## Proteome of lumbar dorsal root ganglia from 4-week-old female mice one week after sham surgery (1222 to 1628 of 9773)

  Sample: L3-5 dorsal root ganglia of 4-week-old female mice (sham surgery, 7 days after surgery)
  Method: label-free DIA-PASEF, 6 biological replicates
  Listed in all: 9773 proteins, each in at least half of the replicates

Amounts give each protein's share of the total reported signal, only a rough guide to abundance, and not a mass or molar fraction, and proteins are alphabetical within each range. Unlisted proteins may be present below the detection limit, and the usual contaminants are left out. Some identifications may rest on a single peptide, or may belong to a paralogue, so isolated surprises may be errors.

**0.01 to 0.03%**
Gene	Accession	Protein name
Aak1	Q3UHJ0	AP2-associated protein kinase 1
Aars1	Q8BGQ7	Alanine--tRNA ligase, cytoplasmic
Abat	P61922	4-aminobutyrate aminotransferase, mitochondrial
Ablim3	Q69ZX8	Actin-binding LIM protein 3
Acaca	Q5SWU9	Acetyl-CoA carboxylase 1
Acad11	Q80XL6	Acyl-CoA dehydrogenase family member 11
Acads	Q07417	Short-chain specific acyl-CoA dehydrogenase, mitochondrial
Acot1/Acot2	O55137	Acyl-coenzyme A thioesterase 1
Acot2	Q9QYR9	Acyl-coenzyme A thioesterase 2, mitochondrial
Acp6	Q8BP40	Lysophosphatidic acid phosphatase type 6
Acsl6	Q91WC3	Long-chain-fatty-acid--CoA ligase 6
Actn2/Actn4	Q9JI91	Alpha-actinin-2
Actr1b	Q8R5C5	Beta-centractin
Adam17	Q9Z0F8	Disintegrin and metalloproteinase domain-containing protein 17
Adam22	Q9R1V6	Disintegrin and metalloproteinase domain-containing protein 22
Adh5	P28474	Alcohol dehydrogenase class-3
Adrm1	Q9JKV1	Proteasomal ubiquitin receptor ADRM1
Aifm1	Q9Z0X1	Apoptosis-inducing factor 1, mitochondrial
Akap8	Q9DBR0	A-kinase anchor protein 8
Aldh7a1	Q9DBF1	Alpha-aminoadipic semialdehyde dehydrogenase
Ampd2	Q9DBT5	AMP deaminase 2
Ank2	Q8C8R3	Ankyrin-2
Anp32b	Q9EST5	Acidic leucine-rich nuclear phosphoprotein 32 family member B
Anpep	P97449	Aminopeptidase N
Anxa1	P10107	Annexin A1
Ap1m1	P35585	AP-1 complex subunit mu-1
Ap3b2	Q9JME5	AP-3 complex subunit beta-2
Ap3d1	O54774	AP-3 complex subunit delta-1
Apex1	P28352	DNA repair nuclease/redox regulator APEX1
Apmap	Q9D7N9	Adipocyte plasma membrane-associated protein
Apool	Q78IK4	MICOS complex subunit Mic27
Arglu1	Q3UL36	Arginine and glutamate-rich protein 1
Arpc5	Q9CPW4	Actin-related protein 2/3 complex subunit 5
Art3	Q8R2G4	Ecto-ADP-ribosyltransferase 3
Asrgl1	Q8C0M9	Isoaspartyl peptidase/L-asparaginase
Atad3	Atad3	
Atic	Q9CWJ9	Bifunctional purine biosynthesis protein ATIC
Atp13a1	Q9EPE9	Endoplasmic reticulum transmembrane helix translocase
Atp1b2	P14231	Sodium/potassium-transporting ATPase subunit beta-2
Atp6v0a1	Q9Z1G4	V-type proton ATPase 116 kDa subunit a 1
Atp6v1c1	Q9Z1G3	V-type proton ATPase subunit C 1
Atp6v1h	Q8BVE3	V-type proton ATPase subunit H
Atp9a	O70228	Probable phospholipid-transporting ATPase IIA
Blmh	Q8R016	Bleomycin hydrolase
Brcc3	P46737	Lys-63-specific deubiquitinase BRCC36
Bri3bp	Q8BXV2	BRI3-binding protein
Bub3	Q9WVA3	Mitotic checkpoint protein BUB3
C1qbp	O35658	Complement component 1 Q subcomponent-binding protein, mitochondrial
Cacybp	Q9CXW3	Calcyclin-binding protein
Cavin2	Q63918	Caveolae-associated protein 2
Cbr3	Q8K354	Carbonyl reductase [NADPH] 3
Cbx1/Cbx3	P83917	Chromobox protein homolog 1
Cd200	O54901	OX-2 membrane glycoprotein
Cd44	P15379	CD44 antigen
Cd47	Q61735	Leukocyte surface antigen CD47
Cd59a	O55186	CD59A glycoprotein
Cda	P56389	Cytidine deaminase
Cdk5	P49615	Cyclin-dependent kinase 5
Cept1	Q8BGS7	Choline/ethanolaminephosphotransferase 1
Chmp3	Q9CQ10	Charged multivesicular body protein 3
Chordc1	Q9D1P4	Cysteine and histidine-rich domain-containing protein 1
Chst12	Q99LL3	Carbohydrate sulfotransferase 12
Chtop	Q9CY57	Chromatin target of PRMT1 protein
Clgn	P52194	Calmegin
Clint1	Q99KN9	Clathrin interactor 1
Cmtm5	Q9D6G9	CKLF-like MARVEL transmembrane domain-containing protein 5
Cnbp	P53996	CCHC-type zinc finger nucleic acid binding protein
Cnn2/Cnn3	Q08093	Calponin-2
Cog1	Q9Z160	Conserved oligomeric Golgi complex subunit 1
Cog4	Q8R1U1	Conserved oligomeric Golgi complex subunit 4
Col3a1	P08121	Collagen alpha-1(III) chain
Col5a1	O88207	Collagen alpha-1(V) chain
Comt	O88587	Catechol O-methyltransferase
Cops2	P61202	COP9 signalosome complex subunit 2
Cops3	O88543	COP9 signalosome complex subunit 3
Cops5	O35864	COP9 signalosome complex subunit 5
Coro1b	Q9WUM3	Coronin-1B
Coro2b	Q8BH44	Coronin-2B
Cox7b	P56393	Cytochrome c oxidase subunit 7B, mitochondrial
Cplx1/Cplx2	P63040	Complexin-1
Cpne1/Cpne3	Q8C166	Copine-1
Cpt2	P52825	Carnitine O-palmitoyltransferase 2, mitochondrial
Cr1l	Q64735	Complement component receptor 1-like protein
Csnk2b	P67871	Casein kinase II subunit beta
Cst3	P21460	Cystatin-C
Ctnnbl1	Q9CWL8	Beta-catenin-like protein 1
Ctnnd1	P30999	Catenin delta-1
Ctsz	Q9WUU7	Cathepsin Z
Cttn	Q60598	Src substrate cortactin
Cul4a/Cul4b	Q3TCH7	Cullin-4A
Cyfip1/Cyfip2	Q7TMB8	Cytoplasmic FMR1-interacting protein 1
Dbnl	Q62418	Drebrin-like protein
Dcps	Q9DAR7	m7GpppX diphosphatase
Dctn3	Q9Z0Y1	Dynactin subunit 3
Dctn4	Q8CBY8	Dynactin subunit 4
Degs1	O09005	Sphingolipid delta(4)-desaturase DES1
Dgki	D3YWQ0	Diacylglycerol kinase iota
Dhx15	O35286	ATP-dependent RNA helicase DHX15
Dnm2/Dnm3	P39054	Dynamin-2
Dock2	Q8C3J5	Dedicator of cytokinesis protein 2
Dpp3	Q99KK7	Dipeptidyl peptidase 3
Dpp4	P28843	Dipeptidyl peptidase 4
Drg2	Q9QXB9	Developmentally-regulated GTP-binding protein 2
Drp2	Q05AA6	Dystrophin-related protein 2
Dst	Q91ZU6	Dystonin
Dusp15	Q8R4V2	Dual specificity protein phosphatase 15
Dync1i1	O88485	Cytoplasmic dynein 1 intermediate chain 1
Dync1li2	Q6PDL0	Cytoplasmic dynein 1 light intermediate chain 2
Dynlt3	P56387	Dynein light chain Tctex-type 3
Echs1	Q8BH95	Enoyl-CoA hydratase, mitochondrial
Eea1	Q8BL66	Early endosome antigen 1
Ehd4	Q9EQP2	EH domain-containing protein 4
Eif1/Eif1b	P48024	Eukaryotic translation initiation factor 1
Eif2a	Q8BJW6	Eukaryotic translation initiation factor 2A
Eif2b1	Q99LC8	Translation initiation factor eIF2B subunit alpha
Eif2b4	Q61749	Translation initiation factor eIF2B subunit delta
Eif3f	Q9DCH4	Eukaryotic translation initiation factor 3 subunit F
Eif3m	Q99JX4	Eukaryotic translation initiation factor 3 subunit M
Eif4a3	Q91VC3	Eukaryotic initiation factor 4A-III
Eif6	O55135	Eukaryotic translation initiation factor 6
Elavl1	P70372	ELAV-like protein 1
Elob	P62869	Elongin-B
Emc1	Q8C7X2	ER membrane protein complex subunit 1
Emc7	Q9EP72	Endoplasmic reticulum membrane protein complex subunit 7
Emc8	O70378	ER membrane protein complex subunit 8
Eml1	Q05BC3	Echinoderm microtubule-associated protein-like 1
Eml2	Q7TNG5	Echinoderm microtubule-associated protein-like 2
Eml4	Q3UMY5	Echinoderm microtubule-associated protein-like 4
Ergic1	Q9DC16	Endoplasmic reticulum-Golgi intermediate compartment protein 1
Erh	P84089	Enhancer of rudimentary homolog
Ero1a	Q8R180	ERO1-like protein alpha
FAM120A	Q6A0A9	Constitutive coactivator of PPAR-gamma-like protein 1
Fdft1	P53798	Squalene synthase
Fermt1/Fermt2	P59113	Fermitin family homolog 1
Fhip2a	Q8CDM8	FHF complex subunit HOOK interacting protein 2A
Fis1	Q9CQ92	Mitochondrial fission 1 protein
Flot2	Q60634	Flotillin-2
Fmo1	P50285	Flavin-containing monooxygenase 1
Fn1	P11276	Fibronectin
Fubp1	Q91WJ8	Far upstream element-binding protein 1
Fxyd1	Q9Z239	Phospholemman
Gabarapl2	P60521	Gamma-aminobutyric acid receptor-associated protein-like 2
Gamt	O35969	Guanidinoacetate N-methyltransferase
Gclm	O09172	Glutamate--cysteine ligase regulatory subunit
Gcn1	E9PVA8	Stalled ribosome sensor GCN1
Gdap1l1	Q8VE33	Ganglioside-induced differentiation-associated protein 1-like 1
Get3	O54984	ATPase GET3
Gna14/Gnaq	P30677	Guanine nucleotide-binding protein subunit alpha-14
Golga1	Q9CW79	Golgin subfamily A member 1
Gorasp2	Q99JX3	Golgi reassembly-stacking protein 2
Gpd1l	Q3ULJ0	Glycerol-3-phosphate dehydrogenase 1-like protein
Gpd2	Q64521	Glycerol-3-phosphate dehydrogenase, mitochondrial
Gps1	Q99LD4	COP9 signalosome complex subunit 1
Gpx4	O70325	Phospholipid hydroperoxide glutathione peroxidase GPX4
Grpel1	Q99LP6	GrpE protein homolog 1, mitochondrial
Gsk3b	Q9WV60	Glycogen synthase kinase-3 beta
Gspt1/Gspt2	Q8R050	Eukaryotic peptide chain release factor GTP-binding subunit ERF3A
Gsr	P47791	Glutathione reductase, mitochondrial
Gsta3/Gsta4	P30115	Glutathione S-transferase A3
Gyg1	Q9R062	Glycogenin-1
H2-D1	H2-D1	
Habp4	Q9JKS5	Intracellular hyaluronan-binding protein 4
Hbb-y	P02104	Hemoglobin subunit epsilon-Y2
Hdhd2	Q3UGR5	Haloacid dehalogenase-like hydrolase domain-containing protein 2
Hexb	P20060	Beta-hexosaminidase subunit beta
Hgs	Q99LI8	Hepatocyte growth factor-regulated tyrosine kinase substrate
Hmg20a	Q9DC33	High mobility group protein 20A
Hnrnpll	Q921F4	Heterogeneous nuclear ribonucleoprotein L-like
Hpca/Ncald	P84075	Neuron-specific calcium-binding protein hippocalcin
Hsd17b7	O88736	3-keto-steroid reductase/17-beta-hydroxysteroid dehydrogenase 7
Hsdl1	Q8BTX9	Inactive hydroxysteroid dehydrogenase-like protein 1
Hsdl2	Q2TPA8	Hydroxysteroid dehydrogenase-like protein 2
Hspa12b	Q9CZJ2	Heat shock 70 kDa protein 12B
Hspa4l	P48722	Heat shock 70 kDa protein 4L
Htt	P42859	Huntingtin
Inpp5f	Q8CDA1	Phosphatidylinositide phosphatase SAC2
Iqgap1	Q9JKF1	Ras GTPase-activating-like protein IQGAP1
Iqgap2	Q3UQ44	Ras GTPase-activating-like protein IQGAP2
Irs2	P81122	Insulin receptor substrate 2
Itga7	Q61738	Integrin alpha-7
Itgb3	O54890	Integrin beta-3
Ivd	Q9JHI5	Isovaleryl-CoA dehydrogenase, mitochondrial
Jakmip3	Q5DTN8	Janus kinase and microtubule-interacting protein 3
Kctd12	Q6WVG3	BTB/POZ domain-containing protein KCTD12
Khnyn	Q80U38	Protein KHNYN
Kiaa0319l	Q8K135	Dyslexia-associated protein KIAA0319-like protein
Kif1a/Kif1b/Kif1c	P33173	Kinesin-like protein KIF1A
Kxd1	Q80XH1	KxDL motif-containing protein 1
L1cam	P11627	Neural cell adhesion molecule L1
Lamtor2	Q9JHS3	Ragulator complex protein LAMTOR2
Ldlr	P35951	Low-density lipoprotein receptor
Letm1	Q9Z2I0	Mitochondrial proton/calcium exchanger protein
Lima1	Q9ERG0	LIM domain and actin-binding protein 1
Lin7a/Lin7b/Lin7c	Q8JZS0	Protein lin-7 homolog A
Lman1	Q9D0F3	Protein ERGIC-53
Lmf2	Q8C3X8	Lipase maturation factor 2
Lrp1	Q91ZX7	Prolow-density lipoprotein receptor-related protein 1
Lrpprc	Q6PB66	Leucine-rich PPR motif-containing protein, mitochondrial
Lsm12	Q9D0R8	Protein LSM12
Lsm4	Q9QXA5	U6 snRNA-associated Sm-like protein LSm4
Luc7l2	Q7TNC4	Putative RNA-binding protein Luc7-like 2
Manf	Q9CXI5	Mesencephalic astrocyte-derived neurotrophic factor
Map2	P20357	Microtubule-associated protein 2
Map7	O88735	Ensconsin
Map7d2	A2AG50	MAP7 domain-containing protein 2
Mapre3	Q6PER3	Microtubule-associated protein RP/EB family member 3
Marcksl1	P28667	MARCKS-related protein
Mat2a	Q3THS6	S-adenosylmethionine synthase isoform type-2
Mcts1	Q9DB27	Malignant T-cell-amplified sequence 1
Mcu	Q3UMR5	Calcium uniporter protein, mitochondrial
Me2	Q99KE1	NAD-dependent malic enzyme, mitochondrial
Mecp2	Q9Z2D6	Methyl-CpG-binding protein 2
Mecr	Q9DCS3	Enoyl-[acyl-carrier-protein] reductase, mitochondrial
Mesd	Q9ERE7	LRP chaperone MESD
Metap2	O08663	Methionine aminopeptidase 2
Mfn2	Q80U63	Mitofusin-2
Mical1	Q8VDP3	[F-actin]-monooxygenase MICAL1
Micos13	Q8R404	MICOS complex subunit MIC13
Mogs	Q80UM7	Mannosyl-oligosaccharide glucosidase
Mpc2	Q9D023	Mitochondrial pyruvate carrier 2
Mpdu1	Q9R0Q9	Mannose-P-dolichol utilization defect 1 protein
Mpi	Q924M7	Mannose-6-phosphate isomerase
Mrc1	Q61830	Macrophage mannose receptor 1
Mta2	Q9R190	Metastasis-associated protein MTA2
Mtcl1	Q3UHU5	Microtubule cross-linking factor 1
Mthfd1	Q922D8	C-1-tetrahydrofolate synthase, cytoplasmic
Mtrex	Q9CZU3	Exosome RNA helicase MTR4
Mug1	P28665	Murinoglobulin-1
Mvd	Q99JF5	Diphosphomevalonate decarboxylase
Myo18a	Q9JMH9	Unconventional myosin-XVIIIa
Myo1d	Q5SYD0	Unconventional myosin-Id
Myo5a	Q99104	Unconventional myosin-Va
Naa50	Q6PGB6	N-alpha-acetyltransferase 50
Naga	Q9QWR8	Alpha-N-acetylgalactosaminidase
Nampt	Q99KQ4	Nicotinamide phosphoribosyltransferase
Naxd	Q9CZ42	ATP-dependent (S)-NAD(P)H-hydrate dehydratase
Naxe	Q8K4Z3	NAD(P)H-hydrate epimerase
Nceh1	Q8BLF1	Neutral cholesterol ester hydrolase 1
Nckap1	P28660	Nck-associated protein 1
Ndufa7	Q9Z1P6	NADH dehydrogenase [ubiquinone] 1 alpha subcomplex subunit 7
Ndufaf2	Q59J78	NADH dehydrogenase [ubiquinone] 1 alpha subcomplex assembly factor 2
Ndufb1	P0DN34	NADH dehydrogenase [ubiquinone] 1 beta subcomplex subunit 1
Ndufb11	O09111	NADH dehydrogenase [ubiquinone] 1 beta subcomplex subunit 11, mitochondrial
Ndufb4	Q9CQC7	NADH dehydrogenase [ubiquinone] 1 beta subcomplex subunit 4
Ndufb6	Q3UIU2	NADH dehydrogenase [ubiquinone] 1 beta subcomplex subunit 6
Ndufb7	Q9CR61	NADH dehydrogenase [ubiquinone] 1 beta subcomplex subunit 7
Ndufb9	Q9CQJ8	NADH dehydrogenase [ubiquinone] 1 beta subcomplex subunit 9
Ndufs6	P52503	NADH dehydrogenase [ubiquinone] iron-sulfur protein 6, mitochondrial
Nedd4	P46935	E3 ubiquitin-protein ligase NEDD4
Nfat5	Q9WV30	Nuclear factor of activated T-cells 5
Niban1	Q3UW53	Protein Niban 1
Nol3	Q9D1X0	Nucleolar protein 3
Npc2	Q9Z0J0	NPC intracellular cholesterol transporter 2
Npepps	Q11011	Puromycin-sensitive aminopeptidase
Nsfl1c	Q9CZ44	NSFL1 cofactor p47
Nt5c	Q9JM14	5'(3')-deoxyribonucleotidase, cytosolic type
Nudt21	Q9CQF3	Cleavage and polyadenylation specificity factor subunit 5
Numa1	E9Q7G0	Nuclear mitotic apparatus protein 1
P2rx7	Q9Z1M0	P2X purinoceptor 7
Pacsin2	Q9WVE8	Protein kinase C and casein kinase substrate in neurons protein 2
Paics	Q9DCL9	Bifunctional phosphoribosylaminoimidazole carboxylase/phosphoribosylaminoimidazole succinocarboxamide synthetase
Pcmt1	P23506	Protein-L-isoaspartate(D-aspartate) O-methyltransferase
Pcp4	P63054	Calmodulin regulator protein PCP4
Pdap1	Q3UHX2	28 kDa heat- and acid-stable phosphoprotein
Pdcd6ip	Q9WU78	Programmed cell death 6-interacting protein
Pdhx	Q8BKZ9	Pyruvate dehydrogenase protein X component, mitochondrial
Pdxdc1	Q99K01	Pyridoxal-dependent decarboxylase domain-containing protein 1
Pgm2l1	Q8CAA7	Glucose 1,6-bisphosphate synthase
Pigz	Q8BTP0	GPI alpha-1,2-mannosyltransferase 4
Plxnb2	B2RXS4	Plexin-B2
Polr2g	P62488	DNA-directed RNA polymerase II subunit RPB7
Pom121	Q8K3Z9	Nuclear envelope pore membrane protein POM 121
Por	P37040	NADPH--cytochrome P450 reductase
Ppa1	Q9D819	Inorganic pyrophosphatase
Ppm1a/Ppm1b	P49443	Protein phosphatase 1A
Ppme1	Q8BVQ5	Protein phosphatase methylesterase 1
Ppp1r2	Q9DCL8	Protein phosphatase inhibitor 2
Ppp2r5b	Q6PD28	Serine/threonine-protein phosphatase 2A 56 kDa regulatory subunit beta isoform
Ppp3r1	Q63810	Calcineurin subunit B type 1
Ppp5c	Q60676	Serine/threonine-protein phosphatase 5
Ppt1	O88531	Palmitoyl-protein thioesterase 1
Prkar1a	Q9DBC7	cAMP-dependent protein kinase type I-alpha regulatory subunit
Prkar2b	P31324	cAMP-dependent protein kinase type II-beta regulatory subunit
Prkca	P20444	Protein kinase C alpha type
Prps1	Q9D7G0	Ribose-phosphate pyrophosphokinase 1
Psmd4	O35226	26S proteasome non-ATPase regulatory subunit 4
Psmd7	P26516	26S proteasome non-ATPase regulatory subunit 7
Psme1	P97371	Proteasome activator complex subunit 1
Psme2	P97372	Proteasome activator complex subunit 2
Pspc1	Q8R326	Paraspeckle component 1
Ptgds	O09114	Prostaglandin-H2 D-isomerase
Ptma	P26350	Prothymosin alpha
Pxn	Q8VI36	Paxillin
Pzp	Q61838	Pregnancy zone protein
Rab15	Q8K386	Ras-related protein Rab-15
Rab21	P35282	Ras-related protein Rab-21
Rab4b	Q91ZR1	Ras-related protein Rab-4B
Raly	Q64012	RNA-binding protein Raly
Ranbp1	P34022	Ran-specific GTPase-activating protein
Rap1b	Q99JI6	Ras-related protein Rap-1b
Rbbp4/Rbbp7	Q60972	Histone-binding protein RBBP4
Rcc2	Q8BK67	Protein RCC2
Rhog	P84096	Rho-related GTP-binding protein RhoG
Ripk1	Q60855	Receptor-interacting serine/threonine-protein kinase 1
Rnf20/Rnf40	Q5DTM8	E3 ubiquitin-protein ligase BRE1A
Rnmt	Q9D0L8	mRNA cap guanine-N(7) methyltransferase
Rpl22l1	Q9D7S7	Ribosomal protein eL22-like 1
Rpl39	P62892	Large ribosomal subunit protein eL39
Rps6ka1/Rps6ka2/Rps6ka3	P18653	Ribosomal protein S6 kinase alpha-1
RTRAF	Q9CQE8	RNA transcription, translation and transport factor protein
Ruvbl1	P60122	RuvB-like 1
S100a13	P97352	Protein S100-A13
Sae1	Q9R1T2	SUMO-activating enzyme subunit 1
Sar1a/Sar1b	P36536	Small COPII coat GTPase SAR1A
Sar1b	Q9CQC9	Small COPII coat GTPase SAR1B
Sarnp	Q9D1J3	SAP domain-containing ribonucleoprotein
Sbds	P70122	Ribosome maturation protein SBDS
Scfd1	Q8BRF7	Sec1 family domain-containing protein 1
Sdcbp	O08992	Syntenin-1
Sec13	Q9D1M0	Protein SEC13 homolog
Sec31a	Q3UPL0	Protein transport protein Sec31A
Sec61a1/Sec61a2	P61620	Protein transport protein Sec61 subunit alpha isoform 1
Selenof	Q9ERR7	Selenoprotein F
Septin6	Q9R1T4	Septin-6
Serpina1c/Serpina1d/Serpina1e	Q00896	Alpha-1-antitrypsin 1-3
Setd3	Q91WC0	Actin-histidine N-methyltransferase
Sf3b1	Q99NB9	Splicing factor 3B subunit 1
Sf3b3	Q921M3	Splicing factor 3B subunit 3
Sfxn1	Q99JR1	Sideroflexin-1
Sgcb	P82349	Beta-sarcoglycan
Sgpl1	Q8R0X7	Sphingosine-1-phosphate lyase 1
Sh3glb2	Q8R3V5	Endophilin-B2
Sh3pxd2a	O89032	SH3 and PX domain-containing protein 2A
Sirt2	Q8VDQ8	NAD-dependent protein deacetylase sirtuin-2
Slc25a16	Q8C0K5	Solute carrier family 25 member 16
Slc27a4	Q91VE0	Long-chain fatty acid transport protein 4
Slc30a9	Q5IRJ6	Proton-coupled zinc antiporter SLC30A9, mitochondrial
Slc3a2	P10852	Amino acid transporter heavy chain SLC3A2
Slc44a2	Q8BY89	Choline transporter-like protein 2
Slc7a5	Q9Z127	Large neutral amino acids transporter small subunit 1
Snap25	P60879	Synaptosomal-associated protein 25
Snap91	Q61548	Clathrin coat assembly protein AP180
Sncb	Q91ZZ3	Beta-synuclein
Snrnp200	Q6P4T2	U5 small nuclear ribonucleoprotein 200 kDa helicase
Snrpa	Q62189	U1 small nuclear ribonucleoprotein A
Snrpa1	P57784	U2 small nuclear ribonucleoprotein A'
Snrpb/Snrpn	P27048	Small nuclear ribonucleoprotein-associated protein B
Snrpf	P62307	Small nuclear ribonucleoprotein F
Sntb1	Q99L88	Beta-1-syntrophin
Snx12	O70493	Sorting nexin-12
Snx3	O70492	Sorting nexin-3
Snx5/Snx6	Q9D8U8	Sorting nexin-5
Snx6	Q6P8X1	Sorting nexin-6
Snx7	Q9CY18	Sorting nexin-7
Sod3	O09164	Extracellular superoxide dismutase [Cu-Zn]
Sorbs1	Q62417	Sorbin and SH3 domain-containing protein 1
Sorcs2	Q9EPR5	VPS10 domain-containing receptor SorCS2
Sqstm1	Q64337	Sequestosome-1
Stoml2	Q99JB2	Stomatin-like protein 2, mitochondrial
Stt3a	P46978	Dolichyl-diphosphooligosaccharide--protein glycosyltransferase subunit STT3A
Stt3b	Q3TDQ1	Dolichyl-diphosphooligosaccharide--protein glycosyltransferase subunit STT3B
Stub1	Q9WUD1	E3 ubiquitin-protein ligase CHIP
Stx12	Q9ER00	Syntaxin-12
Stx4	P70452	Syntaxin-4
Stxbp6	Q8R3T5	Syntaxin-binding protein 6
Sub1	P11031	Activated RNA polymerase II transcriptional coactivator p15
Synj1	Q8CHC4	Synaptojanin-1
Sypl1	O09117	Synaptophysin-like protein 1
Tars3	Q8BLY2	Threonine--tRNA ligase 2, cytoplasmic
Tbca	P48428	Tubulin-specific chaperone A
Tbcc	Q8VCN9	Tubulin-specific chaperone C
Tceal3/Tceal5	Q8R0A5	Transcription elongation factor A protein-like 3
Tex264	E9Q137	Testis-expressed protein 264 homolog
Tgm2	P21981	Protein-glutamine gamma-glutamyltransferase 2
Timm44	O35857	Mitochondrial import inner membrane translocase subunit TIM44
Timm50	Q9D880	Mitochondrial import inner membrane translocase subunit TIM50
Tln2	Q71LX4	Talin-2
Tmco1	Q921L3	Calcium load-activated calcium channel
Tmed4	Q8R1V4	Transmembrane emp24 domain-containing protein 4
Tmem35a	Q9D328	Novel acetylcholine receptor chaperone
Tmem43	Q9DBS1	Transmembrane protein 43
Tmem65	Q4VAE3	Transmembrane protein 65
Tmod2	Q9JKK7	Tropomodulin-2
Tmx1	Q8VBT0	Thioredoxin-related transmembrane protein 1
Tnni2	P13412	Troponin I, fast skeletal muscle
Tom1l2	Q5SRX1	TOM1-like protein 2
Tpp1	O89023	Tripeptidyl-peptidase 1
Tra2b	P62996	Transformer-2 protein homolog beta
Trarg1	Q8C838	Trafficking regulator of GLUT4 1
Trim36	Q80WG7	E3 ubiquitin-protein ligase Trim36
U2af2	P26369	Splicing factor U2AF 65 kDa subunit
Uba2	Q9Z1F9	SUMO-activating enzyme subunit 2
Ube4b	Q9ES00	Ubiquitin conjugation factor E4 B
Ubl4a	P21126	Ubiquitin-like protein 4A
Ubr4	A2AN08	E3 ubiquitin-protein ligase UBR4
Ugt1a6	Q64435	UDP-glucuronosyltransferase 1A6
Ugt8	Q64676	2-hydroxyacylsphingosine 1-beta-galactosyltransferase
Unc80	Q8BLN6	Protein unc-80 homolog
Uqcrh	P99028	Cytochrome b-c1 complex subunit 6, mitochondrial
Uqcrq	Q9CQ69	Cytochrome b-c1 complex subunit 8
Usp9x	P70398	Ubiquitin carboxyl-terminal hydrolase 9X
Vamp2/Vamp3	P63044	Vesicle-associated membrane protein 2
Wasf1	Q8R5H6	Actin-binding protein WASF1
Washc4	Q3UMB9	WASH complex subunit 4
Xpo1	Q6P5F9	Exportin-1
Ybx3	Q9JKB3	Y-box-binding protein 3
Ythdf1/Ythdf2/Ythdf3	P59326	YTH domain-containing family protein 1